# VACWR165 (Protein A40), Vaccinia virus

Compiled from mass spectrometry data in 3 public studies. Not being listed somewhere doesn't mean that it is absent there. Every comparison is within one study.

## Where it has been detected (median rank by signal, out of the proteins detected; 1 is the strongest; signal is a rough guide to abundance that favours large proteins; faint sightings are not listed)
  HFFF-TERT fibroblasts (Homo sapiens with Vaccinia virus); #1600 of 7200 (1 study)

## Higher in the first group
  human HFFF-TERT fibroblasts; vaccinia virus 4 h vs 18 h mock: 4.7× (n=3)
  human HFFF-TERT fibroblasts; vaccinia virus 6 h vs 18 h mock: 8.2× (n=3)
  human HFFF-TERT fibroblasts; vaccinia virus 8 h vs 18 h mock: 8.6× (n=3)
  human HFFF-TERT fibroblasts; vaccinia virus 12 h vs 18 h mock: 8.5× (n=3); this study has 2 more such comparisons
  human HFFF-TERT fibroblasts, cell-surface glycoprotein enrichment; vaccinia virus infection (18 h) vs mock: 20× (n=2)
  human PANC-1 pancreatic carcinoma cells; vvDD-IL15 vaccinia virus infection vs mock: 6.7× (n=4)
  human PANC-1 pancreatic carcinoma cells; vvDD-IL2 vaccinia virus infection vs mock: 6.8× (n=4)

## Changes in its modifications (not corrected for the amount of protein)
  S103 phosphorylation (P24765): human PANC-1 pancreatic carcinoma cells; vvDD-IL2 vaccinia virus infection vs mock: 3.7× higher (n=4)